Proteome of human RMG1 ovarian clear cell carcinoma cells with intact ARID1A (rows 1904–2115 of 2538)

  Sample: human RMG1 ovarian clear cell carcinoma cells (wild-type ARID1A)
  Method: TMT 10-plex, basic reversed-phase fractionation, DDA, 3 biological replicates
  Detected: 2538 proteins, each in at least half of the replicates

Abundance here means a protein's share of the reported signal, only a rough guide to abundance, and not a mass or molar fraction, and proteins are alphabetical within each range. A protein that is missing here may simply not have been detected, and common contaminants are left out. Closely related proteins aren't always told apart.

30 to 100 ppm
AARSD1; ACOX1; ACSL4; ADD1; ADK; ADPRS; AGFG1; AIFM2; AKAP13; ANKHD1; ANKRD40; AP1B1; AP2A1; AP3D1; APP; ARFIP1; ATG3; ATP6V1D; BCAR3; BPNT1; C11orf98; CAP2; CARS1; CCN1; CD9; CDC27; CDC42BPB; CHMP2B; CLPTM1.
CLUH; CRYBG1; CSRP2; CUL4A; CYP2S1; DBNL; DDX31; DDX41; DNAJC8; DNMT1; DNPH1; DSTN; DYNC1LI2; EDC4; EGLN1; EIF2D; EIF3D; EIPR1; ELP2; EMC4; EPB41L2; EPS8; EVPL; EXOC8; FAM136A; FDFT1; FKBP5; FLRT3; FMR1.
FNBP4; FRYL; FZD7/FZD2; GAK; GLYR1; GMFB/GMFG; GNPTAB; GORASP2; GPD1L; GPKOW; GPS1; GYS1; HAGH; HAT1; HAVCR1; HAX1; HDHD3; HEATR6; HMGCS1; HOOK1; HYPK; IBA57; IDH3B; IGBP1; IKBIP; IST1; JMY; JUN/JUND; LAMB1.
LAMC2; LAMTOR1; LAMTOR4; LANCL1; LIMCH1; LUZP1; MAP1S; MARK2; MDN1; MEN1; MICAL2; MMUT; MOB4; MRPL16; MRPL22; MRPL41; MRPS16; MRPS18B; MTAP; MTPN; MTX1; MTX2; NAGA; NCAPH; NCBP3; NDUFA10; NDUFS3; NELFB; NOC3L.
NOP14; NRDC; NTPCR; NUP58; PADI1; PAK2; PBRM1; PCCA; PCCB; PDE12; PDXDC1; PFAS; PKP3; POGLUT1; POLDIP2; POLR1E; POMGNT2; PPAT; PPL; PPOX; PPP1R7; PPP1R8; PPP2R2A; PPT1; PRPS1/PRPS1L1/PRPS2; PRRC1; PSME3; PSMG1; PTCD3.
PUF60; PXMP2; Q6ZSR9 (Uncharacterized protein FLJ45252); RAB5B; RABGAP1; RAE1; RBM19; RBM5; RBMS2; RBX1; REXO2; RFC3; RHOF; RPF2; RPRD1B; RSU1; S100A16; SEPTIN7; SIRT5; SKIC3; SLC30A1; SLC30A7; SLC33A1; SLCO4A1; SLMAP; SMAD3; SMCHD1; SMU1; SNAP29.
SNRNP40; SNRPA; SNTB2; SQSTM1; SSR3; STAT1; STBD1; STRN; STX12; STX5; SUMF1; SUPV3L1; SVIL; TASOR; TAX1BP3; THOC3; THUMPD1; THUMPD3; TIPRL; TMEM9; TP53BP1; TRIP10; TSPAN6; TTC4; UBA5; UFC1; UTP20; WDR12; WDR18.
WDR6; WDR75; WRNIP1; WTAP; YTHDF2; ZC3H13; ZFYVE19; ZNF428; ZNF768.